Fjoh_3194 – T9SS C-terminal target domain-containing protein, Flavobacterium johnsoniae

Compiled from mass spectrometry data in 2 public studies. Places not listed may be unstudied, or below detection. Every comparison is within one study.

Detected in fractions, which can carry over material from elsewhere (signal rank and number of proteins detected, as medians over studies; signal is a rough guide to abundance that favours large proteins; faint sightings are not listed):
• cultured cells, culture medium [#200 of 1200 (1 study)]
• cultured cells, soluble fraction [#280 of 2400 (1 study)]
• cultured cells, outer membrane [#470 of 1800 (1 study)]